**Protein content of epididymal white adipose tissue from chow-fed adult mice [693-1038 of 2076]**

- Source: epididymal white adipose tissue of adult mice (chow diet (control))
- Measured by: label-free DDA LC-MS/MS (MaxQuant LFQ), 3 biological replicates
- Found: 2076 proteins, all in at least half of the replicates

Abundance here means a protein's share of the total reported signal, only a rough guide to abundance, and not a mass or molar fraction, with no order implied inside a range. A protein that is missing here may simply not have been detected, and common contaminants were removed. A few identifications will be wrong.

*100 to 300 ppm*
Actn1 (Alpha-actinin-1) [Q7TPR4]; Adipoq (Adiponectin) [Q60994]; Akr1c13 (Aldo-keto reductase family 1 member C13) [Q8VC28]; Akr1e2 (1,5-anhydro-D-fructose reductase) [Q9DCT1]; Aox1 (Aldehyde oxidase 1) [O54754]; Ap2m1 (AP-2 complex subunit mu) [P84091]; Apip (Methylthioribulose-1-phosphate dehydratase) [Q9WVQ5]; Arhgap1 (Rho GTPase-activating protein 1) [Q5FWK3]; Arpc4 (Actin-related protein 2/3 complex subunit 4) [P59999]; Asah1 (Acid ceramidase) [Q9WV54]; Ass1 (Argininosuccinate synthase) [P16460]; Atp1a1 (Sodium/potassium-transporting ATPase subunit alpha-1) [Q8VDN2]; Atp2b4 (Plasma membrane calcium-transporting ATPase 4) [Q6Q477]; Atp5mg (ATP synthase F(0) complex subunit g, mitochondrial) [Q9CPQ8]; Atp6v1e1 (V-type proton ATPase subunit E 1) [P50518]; Azgp1 (Zinc-alpha-2-glycoprotein) [Q64726]; Bgn (Biglycan) [P28653]; Bhmt (Betaine--homocysteine S-methyltransferase 1) [O35490].
Blmh (Bleomycin hydrolase) [Q8R016]; Blvra (Biliverdin reductase A) [Q9CY64]; Cct7 (T-complex protein 1 subunit eta) [P80313]; Cdh13 (Cadherin-13) [Q9WTR5]; Cfl2 (Cofilin-2) [P45591]; Chchd6 (MICOS complex subunit Mic25) [Q91VN4]; Chp1 (Calcineurin B homologous protein 1) [P61022]; Cisd1 (CDGSH iron-sulfur domain-containing protein 1) [Q91WS0]; Clic1 (Chloride intracellular channel protein 1) [Q9Z1Q5]; Cltb (Clathrin light chain B) [Q6IRU5]; Col6a1 (Collagen alpha-1(VI) chain) [Q04857]; Copa (Coatomer subunit alpha) [Q8CIE6]; Cpne1 (Copine-1) [Q8C166]; Cryz (Quinone oxidoreductase) [P47199]; Cst3 (Cystatin-C) [P21460]; Cyp2e1 (Cytochrome P450 2E1) [Q05421]; Dars1 (Aspartate--tRNA ligase, cytoplasmic) [Q922B2]; Dbnl (Drebrin-like protein) [Q62418].
Ddah2 (Putative hydrolase DDAH2) [Q99LD8]; Ddost (Dolichyl-diphosphooligosaccharide--protein glycosyltransferase 48 kDa subunit) [O54734]; Ddx5 (Probable ATP-dependent RNA helicase DDX5) [Q61656]; Des (Desmin) [P31001]; Dnpep (Aspartyl aminopeptidase) [Q9Z2W0]; Dync1i2 (Cytoplasmic dynein 1 intermediate chain 2) [O88487]; Efhd2 (EF-hand domain-containing protein D2) [Q9D8Y0]; Eif2s1 (Eukaryotic translation initiation factor 2 subunit 1) [Q6ZWX6]; Eif4h (Eukaryotic translation initiation factor 4H) [Q9WUK2]; Elob (Elongin-B) [P62869]; Ephx1 (Epoxide hydrolase 1) [Q9D379]; Erlin2 (Erlin-2) [Q8BFZ9]; Fabp1 (Fatty acid-binding protein, liver) [P12710]; Fbln1 (Fibulin-1) [Q08879]; Fbln5 (Fibulin-5) [Q9WVH9]; Fermt2 (Fermitin family homolog 2) [Q8CIB5]; Fkbp3 (Peptidyl-prolyl cis-trans isomerase FKBP3) [Q62446]; Fmo1 (Flavin-containing monooxygenase 1) [P50285].
G3bp1 (Ras GTPase-activating protein-binding protein 1) [P97855]; G3bp2 (Ras GTPase-activating protein-binding protein 2) [P97379]; Gmfb (Glia maturation factor beta) [Q9CQI3]; Gnai1 (Guanine nucleotide-binding protein G(i) subunit alpha-1) [B2RSH2]; Gng5 (Guanine nucleotide-binding protein G(I)/G(S)/G(O) subunit gamma-5) [Q80SZ7]; Grn (Progranulin) [P28798]; Grpel1 (GrpE protein homolog 1, mitochondrial) [Q99LP6]; H1-1 (Histone H1.1) [P43275]; H2ac20/Hist2h2aa1 (Histone H2A type 2-C) [Q64523]; Hdgf (Hepatoma-derived growth factor) [P51859]; Hdlbp (Vigilin) [Q8VDJ3]; Hnrnpl (Heterogeneous nuclear ribonucleoprotein L) [Q8R081]; Hnrnpul2 (Heterogeneous nuclear ribonucleoprotein U-like protein 2) [Q00PI9]; Hsd17b10 (3-hydroxyacyl-CoA dehydrogenase type-2) [O08756]; Hsd17b12 (Very-long-chain 3-oxoacyl-CoA reductase) [O70503]; Isoc1 (Isochorismatase domain-containing protein 1) [Q91V64]; Kars1 (Lysine--tRNA ligase) [Q99MN1]; Khsrp (Far upstream element-binding protein 2) [Q3U0V1].
Kpnb1 (Importin subunit beta-1) [P70168]; Lama2 (Laminin subunit alpha-2) [Q60675]; Lgals3bp (Galectin-3-binding protein) [Q07797]; Lgmn (Legumain) [O89017]; Lpp (Lipoma-preferred partner homolog) [Q8BFW7]; Lypla1 (Acyl-protein thioesterase 1) [P97823]; Mapk1 (Mitogen-activated protein kinase 1) [P63085]; Mapre1 (Microtubule-associated protein RP/EB family member 1) [Q61166]; Marcks (Myristoylated alanine-rich C-kinase substrate) [P26645]; Mif (Macrophage migration inhibitory factor) [P34884]; Mtarc2 (Mitochondrial amidoxime reducing component 2) [Q922Q1]; Nans (N-acetylneuraminate-9-phosphate synthase) [Q99J77]; Naxd (ATP-dependent (S)-NAD(P)H-hydrate dehydratase) [Q9CZ42]; Ndrg2 (Protein NDRG2) [Q9QYG0]; Ndufa10 (NADH dehydrogenase [ubiquinone] 1 alpha subcomplex subunit 10, mitochondrial) [Q99LC3]; Ndufa4 (Cytochrome c oxidase subunit NDUFA4) [Q62425]; Ndufa5 (NADH dehydrogenase [ubiquinone] 1 alpha subcomplex subunit 5) [Q9CPP6]; Ndufb10 (NADH dehydrogenase [ubiquinone] 1 beta subcomplex subunit 10) [Q9DCS9].
Ndufs2 (NADH dehydrogenase [ubiquinone] iron-sulfur protein 2, mitochondrial) [Q91WD5]; Ndufs3 (NADH dehydrogenase [ubiquinone] iron-sulfur protein 3, mitochondrial) [Q9DCT2]; Ndufs5 (NADH dehydrogenase [ubiquinone] iron-sulfur protein 5) [Q99LY9]; Nherf1 (Na(+)/H(+) exchange regulatory cofactor NHE-RF1) [P70441]; Nherf2 (Na(+)/H(+) exchange regulatory cofactor NHE-RF2) [Q9JHL1]; Nit1 (Deaminated glutathione amidase) [Q8VDK1]; Nit2 (Omega-amidase NIT2) [Q9JHW2]; Oplah (5-oxoprolinase) [Q8K010]; Or8a1 (Olfactory receptor 8A1) [Q60893]; Orm1 (Alpha-1-acid glycoprotein 1) [Q60590]; P01646 (Ig kappa chain V-V region HP 123E6); P01878 (Ig alpha chain C region); Pacsin2 (Protein kinase C and casein kinase substrate in neurons protein 2) [Q9WVE8]; Paics (Bifunctional phosphoribosylaminoimidazole carboxylase/phosphoribosylaminoimidazole succinocarboxamide synthetase) [Q9DCL9]; Pak2 (Serine/threonine-protein kinase PAK 2) [Q8CIN4]; Palld (Palladin) [Q9ET54]; Parva (Alpha-parvin) [Q9EPC1]; Pf4 (Platelet factor 4) [Q9Z126].
Pfkl (ATP-dependent 6-phosphofructokinase, liver type) [P12382]; Plin3 (Perilipin-3) [Q9DBG5]; Pls3 (Plastin-3) [Q99K51]; Ppa2 (Inorganic pyrophosphatase 2, mitochondrial) [Q91VM9]; Ppt1 (Palmitoyl-protein thioesterase 1) [O88531]; Prxl2a (Peroxiredoxin-like 2A) [Q9CYH2]; Prxl2b (Prostamide/prostaglandin F synthase) [Q9DB60]; Psmb2 (Proteasome subunit beta type-2) [Q9R1P3]; Psmc3 (26S proteasome regulatory subunit 6A) [O88685]; Psmc6 (26S proteasome regulatory subunit 10B) [P62334]; Psmd11 (26S proteasome non-ATPase regulatory subunit 11) [Q8BG32]; Ptges3 (Prostaglandin E synthase 3) [Q9R0Q7]; Ptgr2 (Prostaglandin reductase 2) [Q8VDQ1]; Pycr3 (Pyrroline-5-carboxylate reductase 3) [Q9DCC4]; Rab14 (Ras-related protein Rab-14) [Q91V41]; Ranbp1 (Ran-specific GTPase-activating protein) [P34022]; Rbbp4 (Histone-binding protein RBBP4) [Q60972]; Rpl10/Rpl10l (Large ribosomal subunit protein uL16) [Q6ZWV3].
Rpl14 (Large ribosomal subunit protein eL14) [Q9CR57]; Rpl18 (Large ribosomal subunit protein eL18) [P35980]; Rpl24 (Large ribosomal subunit protein eL24) [Q8BP67]; Rpl31 (Large ribosomal subunit protein eL31) [P62900]; Rpl38 (Large ribosomal subunit protein eL38) [Q9JJI8]; Rplp0 (Large ribosomal subunit protein uL10) [P14869]; Rps28 (Small ribosomal subunit protein eS28) [P62858]; Rras (Ras-related protein R-Ras) [P10833]; Rtcb (RNA-splicing ligase RtcB homolog) [Q99LF4]; Samhd1 (Deoxynucleoside triphosphate triphosphohydrolase SAMHD1) [Q60710]; Sars1 (Serine--tRNA ligase, cytoplasmic) [P26638]; Serpinf2 (Alpha-2-antiplasmin) [Q61247]; Set (Protein SET) [Q9EQU5]; Sfxn1 (Sideroflexin-1) [Q99JR1]; Sgta (Small glutamine-rich tetratricopeptide repeat-containing protein alpha) [Q8BJU0]; Sh3glb1 (Endophilin-B1) [Q9JK48]; Sh3glb2 (Endophilin-B2) [Q8R3V5]; Slc27a1 (Long-chain fatty acid transport protein 1) [Q60714].
Slc4a1 (Band 3 anion transport protein) [P04919]; Snrpb/Snrpn (Small nuclear ribonucleoprotein-associated protein B) [P27048]; Snx1 (Sorting nexin-1) [Q9WV80]; Snx2 (Sorting nexin-2) [Q9CWK8]; Snx6 (Sorting nexin-6) [Q6P8X1]; Svs4 (Seminal vesicle secretory protein 4) [P18419]; Thrsp (Thyroid hormone-inducible hepatic protein) [Q62264]; Tmsb4x (Thymosin beta-4) [P20065]; Trap1 (Heat shock protein 75 kDa, mitochondrial) [Q9CQN1]; Tsnax (Translin-associated protein X) [Q9QZE7]; Txndc12 (Thioredoxin domain-containing protein 12) [Q9CQU0]; Vps35 (Vacuolar protein sorting-associated protein 35) [Q9EQH3]; Wars1 (Tryptophan--tRNA ligase, cytoplasmic) [P32921].

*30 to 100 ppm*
Aacs (Acetoacetyl-CoA synthetase) [Q9D2R0]; Acot2 (Acyl-coenzyme A thioesterase 2, mitochondrial) [Q9QYR9]; Acot9/Acot10 (Acyl-coenzyme A thioesterase 9, mitochondrial) [Q9R0X4]; Acy3 (N-acyl-aromatic-L-amino acid amidohydrolase (carboxylate-forming)) [Q91XE4]; Add1 (Alpha-adducin) [Q9QYC0]; Ak1 (Adenylate kinase isoenzyme 1) [Q9R0Y5]; Akr7a2 (Aflatoxin B1 aldehyde reductase member 2) [Q8CG76]; Akt2 (RAC-beta serine/threonine-protein kinase) [Q60823]; Aldob (Fructose-bisphosphate aldolase B) [Q91Y97]; Ap2a2 (AP-2 complex subunit alpha-2) [P17427]; Arf1/Arf3 (ADP-ribosylation factor 1) [P84078]; Arrb1 (Beta-arrestin-1) [Q8BWG8]; Art3 (Ecto-ADP-ribosyltransferase 3) [Q8R2G4]; Asl (Argininosuccinate lyase) [Q91YI0]; Atp2a2 (Sarcoplasmic/endoplasmic reticulum calcium ATPase 2) [O55143].
Atp5mf (ATP synthase F(0) complex subunit f, mitochondrial) [P56135]; Auh (Methylglutaconyl-CoA hydratase, mitochondrial) [Q9JLZ3]; Bckdha (2-oxoisovalerate dehydrogenase subunit alpha, mitochondrial) [P50136]; Bola1 (BolA-like protein 1) [Q9D8S9]; Btf3l4 (Transcription factor BTF3 homolog 4) [Q9CQH7]; C8a (Complement component C8 alpha chain) [Q8K182]; Cacybp (Calcyclin-binding protein) [Q9CXW3]; Cdv3 (Protein CDV3) [Q4VAA2]; Cfp (Properdin) [P11680]; Chdh (Choline dehydrogenase, mitochondrial) [Q8BJ64]; Clec3b (Tetranectin) [P43025]; Cnn1 (Calponin-1) [Q08091]; Col18a1 (Collagen alpha-1(XVIII) chain) [P39061]; Col4a1 (Collagen alpha-1(IV) chain) [P02463]; Col6a2 (Collagen alpha-2(VI) chain) [Q02788].
Copb2 (Coatomer subunit beta') [O55029]; Cpn2 (Carboxypeptidase N subunit 2) [Q9DBB9]; Crk (Adapter molecule crk) [Q64010]; Csnk2a1 (Casein kinase II subunit alpha) [Q60737]; Cyb5b (Cytochrome b5 type B) [Q9CQX2]; Czib (CXXC motif containing zinc binding protein) [Q8BHG2]; Dap (Death-associated protein 1) [Q91XC8]; Ddx1 (ATP-dependent RNA helicase DDX1) [Q91VR5]; Ddx39b (Spliceosome RNA helicase Ddx39b) [Q9Z1N5]; Dhrs1 (Dehydrogenase/reductase SDR family member 1) [Q99L04]; Dhrs7b (Dehydrogenase/reductase SDR family member 7B) [Q99J47]; Dnaja1 (DnaJ homolog subfamily A member 1) [P63037]; Dnaja2 (DnaJ homolog subfamily A member 2) [Q9QYJ0]; Dnajc3 (DnaJ homolog subfamily C member 3) [Q91YW3]; Dynlrb1 (Dynein light chain roadblock-type 1) [P62627].
Eea1 (Early endosome antigen 1) [Q8BL66]; Ehd4 (EH domain-containing protein 4) [Q9EQP2]; Eif3a (Eukaryotic translation initiation factor 3 subunit A) [P23116]; Enpep (Glutamyl aminopeptidase) [P16406]; Eprs1 (Bifunctional glutamate/proline--tRNA ligase) [Q8CGC7]; F12 (Coagulation factor XII) [Q80YC5]; Fn1 (Fibronectin) [P11276]; Fn3krp (Ketosamine-3-kinase) [Q8K274]; Gale (UDP-glucose 4-epimerase) [Q8R059]; Gars1 (Glycine--tRNA ligase) [Q9CZD3]; Gart (Trifunctional purine biosynthetic protein adenosine-3) [Q64737]; Gbe1 (1,4-alpha-glucan-branching enzyme) [Q9D6Y9]; Glb1 (Beta-galactosidase) [P23780]; Glrx3 (Glutaredoxin-3) [Q9CQM9]; Gnaq (Guanine nucleotide-binding protein G(q) subunit alpha) [P21279].
Got1 (Aspartate aminotransferase, cytoplasmic) [P05201]; Gspt1/Gspt2 (Eukaryotic peptide chain release factor GTP-binding subunit ERF3A) [Q8R050]; Gss (Glutathione synthetase) [P51855]; Gsta4 (Glutathione S-transferase A4) [P24472]; Gstk1 (Glutathione S-transferase kappa 1) [Q9DCM2]; Gyg1 (Glycogenin-1) [Q9R062]; Hars1 (Histidine--tRNA ligase, cytoplasmic) [Q61035]; Hmgb2 (High mobility group protein B2) [P30681]; Hnrnpa0 (Heterogeneous nuclear ribonucleoprotein A0) [Q9CX86]; Hsd11b1 (11-beta-hydroxysteroid dehydrogenase 1) [P50172]; Hspa1a/Hspa1b (Heat shock 70 kDa protein 1A) [Q61696]; Iah1 (Isoamyl acetate-hydrolyzing esterase 1 homolog) [Q9DB29]; Igkv12-41 (Immunoglobulin kappa chain variable 12-41) [P01635]; Iqgap1 (Ras GTPase-activating-like protein IQGAP1) [Q9JKF1]; Itga6 (Integrin alpha-6) [Q61739].
Itga7 (Integrin alpha-7) [Q61738]; Kdsr (3-ketodihydrosphingosine reductase) [Q6GV12]; Kgd4 (Alpha-ketoglutarate dehydrogenase component 4) [Q9CQX8]; L3hypdh (Trans-L-3-hydroxyproline dehydratase) [Q9CXA2]; Lactb2 (Endoribonuclease LACTB2) [Q99KR3]; Lamtor3 (Ragulator complex protein LAMTOR3) [O88653]; Lamtor5 (Ragulator complex protein LAMTOR5) [Q9D1L9]; Lmnb1 (Lamin-B1) [P14733]; Maob (Amine oxidase [flavin-containing] B) [Q8BW75]; Mapk3 (Mitogen-activated protein kinase 3) [Q63844]; Mat2a (S-adenosylmethionine synthase isoform type-2) [Q3THS6]; Mrpl12 (Large ribosomal subunit protein bL12m) [Q9DB15]; Msra (Mitochondrial peptide methionine sulfoxide reductase) [Q9D6Y7]; Mtco2 (Cytochrome c oxidase subunit 2) [P00405]; Mthfd1 (C-1-tetrahydrofolate synthase, cytoplasmic) [Q922D8].
Mup1 (Major urinary protein 1) [P11588]; Myl9 (Myosin regulatory light polypeptide 9) [Q9CQ19]; Naga (Alpha-N-acetylgalactosaminidase) [Q9QWR8]; Nampt (Nicotinamide phosphoribosyltransferase) [Q99KQ4]; Nap1l4 (Nucleosome assembly protein 1-like 4) [Q78ZA7]; Naxe (NAD(P)H-hydrate epimerase) [Q8K4Z3]; Ndufa13 (NADH dehydrogenase [ubiquinone] 1 alpha subcomplex subunit 13) [Q9ERS2]; Ndufb5 (NADH dehydrogenase [ubiquinone] 1 beta subcomplex subunit 5, mitochondrial) [Q9CQH3]; Ndufb7 (NADH dehydrogenase [ubiquinone] 1 beta subcomplex subunit 7) [Q9CR61]; Ndufs4 (NADH dehydrogenase [ubiquinone] iron-sulfur protein 4, mitochondrial) [Q9CXZ1]; Nipsnap2 (Protein NipSnap homolog 2) [O55126]; Nudt5 (ADP-sugar pyrophosphatase) [Q9JKX6]; Ogn (Mimecan) [Q62000]; Ola1 (Obg-like ATPase 1) [Q9CZ30]; P01631 (Ig kappa chain V-II region 26-10).
P01843 (Ig lambda-1 chain C region); Pakap (PALM2-AKAP2 fusion protein) [O54931]; Palm (Paralemmin-1) [Q9Z0P4]; Pate4 (Prostate and testis expressed protein 4) [Q09098]; Pdap1 (28 kDa heat- and acid-stable phosphoprotein) [Q3UHX2]; Pdcd5 (Programmed cell death protein 5) [P56812]; Pdhx (Pyruvate dehydrogenase protein X component, mitochondrial) [Q8BKZ9]; Pdlim5 (PDZ and LIM domain protein 5) [Q8CI51]; Pfdn6 (Prefoldin subunit 6) [Q03958]; Pfkp (ATP-dependent 6-phosphofructokinase, platelet type) [Q9WUA3]; Pgrmc1 (Membrane-associated progesterone receptor component 1) [O55022]; Phlda3 (Pleckstrin homology-like domain family A member 3) [Q9WV95]; Pitpna (Phosphatidylinositol transfer protein alpha isoform) [P53810]; Plpbp (Pyridoxal phosphate homeostasis protein) [Q9Z2Y8]; Pnpla2 (Patatin-like phospholipase domain-containing protein 2) [Q8BJ56].
Pon2 (Serum paraoxonase/arylesterase 2) [Q62086]; Ppp2r2a (Serine/threonine-protein phosphatase 2A 55 kDa regulatory subunit B alpha isoform) [Q6P1F6]; Psmb5 (Proteasome subunit beta type-5) [O55234]; Psmb7 (Proteasome subunit beta type-7) [P70195]; Psmc1 (26S proteasome regulatory subunit 4) [P62192]; Psmc2 (26S proteasome regulatory subunit 7) [P46471]; Psmd4 (26S proteasome non-ATPase regulatory subunit 4) [O35226]; Psmd7 (26S proteasome non-ATPase regulatory subunit 7) [P26516]; Psmd9 (26S proteasome non-ATPase regulatory subunit 9) [Q9CR00]; Ptbp1 (Polypyrimidine tract-binding protein 1) [P17225]; Ptpa (Serine/threonine-protein phosphatase 2A activator) [P58389]; Ptpn11 (Tyrosine-protein phosphatase non-receptor type 11) [P35235]; Rab2a (Ras-related protein Rab-2A) [P53994]; Rab5c (Ras-related protein Rab-5C) [P35278]; Rab6a/Rab6b (Ras-related protein Rab-6A) [P35279].
Rbp1 (Retinol-binding protein 1) [Q00915]; Rcn2 (Reticulocalbin-2) [Q8BP92]; Reep5 (Receptor expression-enhancing protein 5) [Q60870]; Rexo2 (Oligoribonuclease, mitochondrial) [Q9D8S4]; Rida (2-iminobutanoate/2-iminopropanoate deaminase) [P52760]; Rpe (Ribulose-phosphate 3-epimerase) [Q8VEE0]; Rpl15 (Large ribosomal subunit protein eL15) [Q9CZM2]; Rpl17 (Large ribosomal subunit protein uL22) [Q9CPR4]; Rpl19 (Large ribosomal subunit protein eL19) [P84099]; Rpl21 (Large ribosomal subunit protein eL21) [O09167]; Rpl23 (Large ribosomal subunit protein uL14) [P62830]; Rpl35a (Large ribosomal subunit protein eL33) [O55142]; Rpl9 (Large ribosomal subunit protein uL6) [P51410]; Rplp1 (Large ribosomal subunit protein P1) [P47955]; Rps13 (Small ribosomal subunit protein uS15) [P62301].
Rps2 (Small ribosomal subunit protein uS5) [P25444]; Rps24 (Small ribosomal subunit protein eS24) [P62849]; Rps25 (Small ribosomal subunit protein eS25) [P62852]; Rps27a (Ubiquitin-ribosomal protein eS31 fusion protein) [P62983]; Rps27l (Small ribosomal subunit protein eS27-like) [Q6ZWY3]; Rps9 (Small ribosomal subunit protein uS4) [Q6ZWN5]; Sacm1l (Phosphatidylinositol-3-phosphatase SAC1) [Q9EP69]; Septin10 (Septin-10) [Q8C650]; Serbp1 (SERPINE1 mRNA-binding protein 1) [Q9CY58]; Serpina3n (Serine protease inhibitor A3N) [Q91WP6]; Slc25a1 (Tricarboxylate transport protein, mitochondrial) [Q8JZU2]; Snrpg (Small nuclear ribonucleoprotein G) [P62309]; Sntb1 (Beta-1-syntrophin) [Q99L88]; Spr (Sepiapterin reductase) [Q64105]; Srsf2 (Serine/arginine-rich splicing factor 2) [Q62093].
Steap4 (Metalloreductase STEAP4) [Q923B6]; Strap (Serine-threonine kinase receptor-associated protein) [Q9Z1Z2]; Suclg2 (Succinate--CoA ligase [GDP-forming] subunit beta, mitochondrial) [Q9Z2I8]; Suox (Sulfite oxidase, mitochondrial) [Q8R086]; Svs6 (Seminal vesicle secretory protein 6) [Q64356]; Tardbp (TAR DNA-binding protein 43) [Q921F2]; Thbs1 (Thrombospondin-1) [P35441]; Timm8a1 (Mitochondrial import inner membrane translocase subunit Tim8 A) [Q9WVA2]; Timm9 (Mitochondrial import inner membrane translocase subunit Tim9) [Q9WV98]; Tjp1 (Tight junction protein 1) [P39447]; Tmed9 (Transmembrane emp24 domain-containing protein 9) [Q99KF1]; Tmem109 (Voltage-gated monoatomic cation channel TMEM109) [Q3UBX0]; Tmem43 (Transmembrane protein 43) [Q9DBS1]; Tmod3 (Tropomodulin-3) [Q9JHJ0]; Tpd52 (Tumor protein D52) [Q62393].
Tpp1 (Tripeptidyl-peptidase 1) [O89023]; Tsn (Translin) [Q62348]; Tst (Thiosulfate sulfurtransferase) [P52196]; Ube2l3 (Ubiquitin-conjugating enzyme E2 L3) [P68037]; Ubqln1 (Ubiquilin-1) [Q8R317]; Ugt1a7/Ugt1a9/Ugt1a6/… (UDP-glucuronosyltransferase 1A7) [Q6ZQM8]; Vapa (Vesicle-associated membrane protein-associated protein A) [Q9WV55]; Vdac3 (Non-selective voltage-gated ion channel VDAC3) [Q60931]; Zyx (Zyxin) [Q62523].